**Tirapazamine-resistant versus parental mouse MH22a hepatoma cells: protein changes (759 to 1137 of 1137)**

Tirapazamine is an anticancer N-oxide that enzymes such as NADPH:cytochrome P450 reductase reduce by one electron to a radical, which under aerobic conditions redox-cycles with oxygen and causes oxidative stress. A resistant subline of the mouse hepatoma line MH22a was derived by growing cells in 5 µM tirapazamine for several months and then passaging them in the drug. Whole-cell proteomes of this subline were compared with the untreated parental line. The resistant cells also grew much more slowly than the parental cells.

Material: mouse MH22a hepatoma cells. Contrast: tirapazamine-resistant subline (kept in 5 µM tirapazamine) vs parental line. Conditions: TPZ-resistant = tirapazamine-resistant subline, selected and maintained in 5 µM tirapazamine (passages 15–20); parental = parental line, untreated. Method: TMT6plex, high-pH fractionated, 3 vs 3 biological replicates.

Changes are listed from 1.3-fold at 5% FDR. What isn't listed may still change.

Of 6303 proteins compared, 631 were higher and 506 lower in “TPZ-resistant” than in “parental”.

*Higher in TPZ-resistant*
symbol	factor
Dennd5a	1.4×
Dennd5b	1.4×
Kif24	1.4×
Tango2	1.4×
Bcl7a	1.4×
Arap1	1.4×
Tmc8	1.4×
Man2b1	1.4×
Naxd	1.4×
Plk1	1.4×
Acvrl1	1.4×
Arpc1a	1.4×
Ctnnal1	1.4×
Tbc1d23	1.4×
Ift70b	1.4×
Napepld	1.4×
Hexim1	1.4×
Nfx1	1.4×
Aifm2	1.4×
Pdlim1	1.4×
Pld3	1.4×
Dnaja1	1.4×
Ccdc85c	1.4×
Cenpf	1.4×
Slc25a30	1.4×
Zer1	1.4×
Man2a1	1.4×
Cep55	1.4×
Ankib1	1.4×
Plpp3	1.4×
Cggbp1	1.4×
Cnpy3	1.4×
Nexn	1.4×
Map4	1.4×
Aplp2	1.4×
Aamdc	1.4×
Hps6	1.4×
Mdp1	1.4×
Msra	1.4×
Eml2	1.4×
Zyg11b	1.4×
Smad2	1.4×
Ank3	1.4×
Ift56	1.4×
Zhx3	1.4×
Ddr2	1.4×
Tubgcp4	1.4×
Abcc4	1.4×
Zmynd11	1.4×
Ubxn7	1.4×
Dbn1	1.4×
Hsdl2	1.4×
Nt5c	1.4×
Ppil2	1.4×
Phlda1	1.4×
Homer3	1.4×
Avl9	1.4×
Trim26	1.4×
Ass1	1.4×
Frs2	1.4×
Ten1	1.4×
Mettl7a1	1.4×
Sparc	1.4×
Shoc2	1.4×
Klf13	1.4×
Lancl2	1.4×
Ociad1	1.4×
Fbxw8	1.4×
Morf4l1	1.4×
Fnbp1	1.4×
Ggcx	1.4×
Smad5	1.4×
Mastl	1.4×
Zfp444	1.4×
Slc6a9	1.4×
Frmd8	1.4×
Slc25a1	1.4×
Synm	1.4×
Cdc20	1.4×
Gan	1.4×
Znfx1	1.4×
Pten	1.4×
Ube2c	1.4×
Ttc3	1.4×
Psme1	1.4×
Arrb1	1.4×
Rabac1	1.4×
March5	1.4×
Rmnd1	1.4×
Smarca2	1.4×
Caprin2	1.4×
Gss	1.4×
Ano10	1.4×
Ccar2	1.4×
Map3k20	1.4×
Ero1b	1.4×
Snap29	1.4×
Lzts2	1.4×
Lcmt1	1.3×
Myh14	1.3×
Ikbkb	1.3×
Pnpla8	1.3×
Fmnl3	1.3×
Pawr	1.3×
Tgfbr2	1.3×
Golga4	1.3×
Snap47	1.3×
Rbmx	1.3×
Fam114a1	1.3×
Atg4c	1.3×
Ubr3	1.3×
Hexb	1.3×
Ube2h	1.3×
Ppp2r5e	1.3×
Senp7	1.3×
Cd2ap	1.3×
Pggt1b	1.3×
Ak3	1.3×
Pld1	1.3×
Caskin2	1.3×
Rabep2	1.3×
Kif13a	1.3×
Armc10	1.3×
Gpalpp1	1.3×
Cox15	1.3×
Adcy6	1.3×
Rab6b	1.3×
Dhx57	1.3×
Pcx	1.3×
Cdc37l1	1.3×
Patl1	1.3×
Zcchc2	1.3×
Zfp185	1.3×
Casp2	1.3×
Herc6	1.3×
Diaph2	1.3×
Zmym3	1.3×
Atp9b	1.3×
Comt	1.3×
Cdk6	1.3×
Adgrl2	1.3×
Wdr6	1.3×
Arhgef12	1.3×
Pitpnm1	1.3×
Vav1	1.3×
Dstyk	1.3×
Dsp	1.3×
Akr1c12	1.3×
Mical1	1.3×
Fdxr	1.3×
Naxe	1.3×
Pacsin3	1.3×
Arhgef40	1.3×
Mast2	1.3×
Trim8	1.3×
Dpy19l4	1.3×
Klhl9	1.3×
Obfc1	1.3×
Ttn	1.3×
Q91V76	1.3×
Ddhd2	1.3×
Bahd1	1.3×
Ift52	1.3×
Ubl5	1.3×
Gpd1l	1.3×
Gclm	1.3×
Phospho1	1.3×
Pdlim5	1.3×
Igf2bp1	1.3×
Ubxn1	1.3×
Cep97	1.3×
Ccdc174	1.3×
Ythdf3	1.3×
Mrps15	1.3×
Gpx8	1.3×
Mocos	1.3×
Dfna5	1.3×
Ifi35	1.3×
Erlin2	1.3×
Pja2	1.3×
Atl1	1.3×
Dock7	1.3×
QNG1	1.3×
Tbc1d4	1.3×
Ppp2r1b	1.3×
Tnfrsf10b	1.3×
Smarcd2	1.3×
Slc12a2	1.3×
Calm1	1.3×
Pafah1b3	1.3×
Irf2bp1	1.3×
Sfxn3	1.3×
Klhl28	1.3×
Frk	1.3×
Hexa	1.3×
Isyna1	1.3×
Lrch3	1.3×
Ddx4	1.3×
Ssbp3	1.3×
Cars2	1.3×
Rab3d	1.3×
Mapre2	1.3×
Crkl	1.3×
Eloa	1.3×
Btbd1	1.3×
Tbc1d5	1.3×
Hsd17b11	1.3×
Opa1	1.3×
Nsrp1	1.3×
Pls3	1.3×
Nadk	1.3×
Med1	1.3×
Abhd6	1.3×
Evi5l	1.3×
Usp1	1.3×
Fyttd1	1.3×
Pck2	1.3×
Ttk	1.3×
Tgfbrap1	1.3×
Phip	1.3×
Gtf2e2	1.3×
Cdca8	1.3×
Abcb1b	1.3×
Tex14	1.3×
Akt3	1.3×
Lrrc42	1.3×
Fhod1	1.3×
Tlk1	1.3×
Hps3	1.3×
Runx2	1.3×
Ubn2	1.3×
H6pd	1.3×
Klhl26	1.3×
Glb1	1.3×
Ppp1r2	1.3×
Vwa5a	1.3×
Ttc13	1.3×
Ptbp3	1.3×
Cabin1	1.3×
Rai1	1.3×
Plekha1	1.3×
Spc24	1.3×
Cep43	1.3×
Rnf220	1.3×
Prr11	1.3×
Rbpms	1.3×
Nit2	1.3×
Rps6kc1	1.3×
Prc1	1.3×
Pml	1.3×
Topors	1.3×
Erf	1.3×

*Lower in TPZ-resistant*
gene_name	factor
Mblac1	1.3×
Rbpj	1.3×
Eif3i	1.3×
Cnpy4	1.3×
Aldoa	1.3×
Gm20431	1.3×
Dhx37	1.3×
Cebpz	1.3×
Mrps27	1.3×
Prpf31	1.3×
Ndufa9	1.3×
Tmem9	1.3×
Txndc17	1.3×
Cdk7	1.3×
Slc6a8	1.3×
Impdh1	1.3×
P4ha1	1.3×
Naa20	1.3×
Rere	1.3×
Rpl22l1	1.3×
Zcchc8	1.3×
Agfg2	1.3×
Ncl	1.3×
Ttll12	1.3×
Nampt	1.3×
Apbb2	1.3×
Ndufa12	1.3×
Vim	1.3×
Daglb	1.3×
Ndufa10	1.3×
Cntnap1	1.3×
Bin2	1.3×
Riok1	1.3×
Cox7a2	1.3×
Klhl2	1.3×
F6SVV1	1.3×
Nup37	1.3×
Slc30a7	1.3×
Aacs	1.3×
Tsr1	1.3×
Rell1	1.3×
Tyw3	1.3×
Timm9	1.3×
Coq4	1.3×
Mtss1	1.3×
Rps15a	1.3×
Pop4	1.3×
Ndufaf1	1.3×
Trip6	1.3×
Mrpl32	1.3×
Igsf3	1.3×
Rbm12	1.3×
Banf1	1.3×
Rpl12	1.3×
Ndufb5	1.3×
Ldah	1.3×
Gnl2	1.3×
Eef1d	1.3×
Mov10	1.3×
Lamtor5	1.3×
Ddx10	1.3×
Gatb	1.3×
Uqcc2	1.3×
Imp4	1.3×
Dis3	1.3×
Dip2b	1.3×
Prmt5	1.3×
Slc12a9	1.3×
Tdrkh	1.3×
Pus7	1.3×
5031439G07Rik	1.3×
Bri3bp	1.3×
Dtymk	1.3×
Rbks	1.3×
Cstf2	1.3×
Alg8	1.3×
Stam	1.3×
Ntmt1	1.3×
Hn1l	1.3×
Sipa1	1.3×
Skic8	1.3×
Wdr75	1.3×
Adssl1	1.3×
Eif2s1	1.3×
Capza1	1.3×
Creld2	1.3×
Tbc1d15	1.3×
Smarcd1	1.3×
Rpl13a	1.3×
Atp5c1	1.3×
Wdr4	1.3×
Slc25a22	1.3×
Bnip3	1.3×
Phf19	1.3×
Rpl6	1.3×
Pms2	1.3×
Ehd4	1.3×
Csde1	1.3×
Gpd2	1.3×
Hgh1	1.3×
Naf1	1.3×
Bcl2l1	1.3×
Smarca5	1.3×
Pigs	1.3×
Pithd1	1.3×
Mecr	1.3×
Secisbp2	1.3×
Rpl9	1.3×
Mfsd1	1.3×
Fdft1	1.3×
Shmt2	1.3×
Suv39h2	1.3×
Uqcrh	1.3×
Ddx39a	1.3×
Stoml2	1.3×
Hsd17b7	1.3×
Idh1	1.3×
Nfkb1	1.3×
Xpnpep2	1.3×
Lbr	1.3×
Nudt17	1.3×
Yrdc	1.3×
Bola3	1.3×
Fh	1.3×
Zc3h3	1.3×
Aldh1l2	1.3×
Ddx21	1.3×